## TNF receptor complex from human melanoma cells treated with the LUBAC inhibitor HOIPIN-8

HOIPIN-8 is a small-molecule inhibitor of HOIP (RNF31), the catalytic subunit of the linear ubiquitin chain assembly complex. Control-guide human melanoma cells, with or without HOIPIN-8, were stimulated with biotinylated TNF. TNFR1 complexes were then captured on streptavidin beads to see which members depend on linear ubiquitin chains.

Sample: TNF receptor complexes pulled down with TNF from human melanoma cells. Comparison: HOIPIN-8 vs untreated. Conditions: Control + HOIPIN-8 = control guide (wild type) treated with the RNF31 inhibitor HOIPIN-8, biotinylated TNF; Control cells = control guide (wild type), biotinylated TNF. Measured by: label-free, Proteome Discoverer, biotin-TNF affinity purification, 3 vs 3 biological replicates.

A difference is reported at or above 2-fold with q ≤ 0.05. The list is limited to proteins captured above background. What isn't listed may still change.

Of 3534 proteins compared, none was higher and 1 lower in “Control + HOIPIN-8” than in “Control cells”.

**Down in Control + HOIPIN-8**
gene	factor	q
TNIP1	30-fold	0.04

TNIP1 (ABIN-1) falls sharply with HOIPIN-8 treatment. It binds linear ubiquitin chains through its UBAN domain, so its loss from the complex is consistent with reduced LUBAC activity. Genetic loss of RNF31 partly reproduces this effect.